Felis catus HNRNPH1 (Heteroous nuclear ribonucleoprotein H1)

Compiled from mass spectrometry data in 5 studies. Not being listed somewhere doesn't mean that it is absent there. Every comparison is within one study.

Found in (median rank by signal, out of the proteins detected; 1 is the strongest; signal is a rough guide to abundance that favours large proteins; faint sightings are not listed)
brain: rank 270 of 1300 (1 study)
oocytes: rank 450 of 3200 (1 study)
renal medulla: rank 550 of 2400 (1 study)
renal cortex: rank 640 of 2600 (1 study)
blood serum: rank 600 of 1600 (1 study)
connective tissue: rank 690 of 1800 (1 study)
skeletal muscle: rank 1400 of 2100 (1 study)